# Zymomonas mobilis leuB (3-isopropylmalate dehydrogenase) [Q5NPQ9]

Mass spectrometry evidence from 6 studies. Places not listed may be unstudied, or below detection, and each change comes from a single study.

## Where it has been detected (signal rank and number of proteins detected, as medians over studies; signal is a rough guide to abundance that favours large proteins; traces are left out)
- cultured cells: rank 120 of 1500 (6 studies, 100 to 170)

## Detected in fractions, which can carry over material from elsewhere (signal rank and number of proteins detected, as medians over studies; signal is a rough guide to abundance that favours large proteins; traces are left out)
- cultured cells, culture medium: rank 200 of 1200 (1 study)

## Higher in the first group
- 50% hydrolysate vs minimal medium — Zymomonas mobilis ZM4 cultures grown anaerobically — 2-fold (n=3)
- 100% hydrolysate vs minimal medium — Zymomonas mobilis ZM4 cultures grown anaerobically — 2.2-fold (n=3)

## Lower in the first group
- cellobiose-adapted growth vs glucose growth — cell pellets of Zymomonas mobilis ZM4 expressing Caulobacter crescentus glycosyl hydrolase GH3 — 2-fold (n=3)
- cellobiose-adapted growth vs glucose growth — extracellular fraction (culture supernatant) of Zymomonas mobilis ZM4 expressing Caulobacter crescentus glycosyl hydrolase GH3 — 2.5-fold (n=3)
- aerobic vs anaerobic growth, rich medium, growth phase — Zymomonas mobilis ZM4 cells grown in rich medium with glucose — 2.2-fold (n=3)
- aerobic vs anaerobic growth, rich medium, stationary phase — Zymomonas mobilis ZM4 cells grown in rich medium with glucose — 2.6-fold (n=3)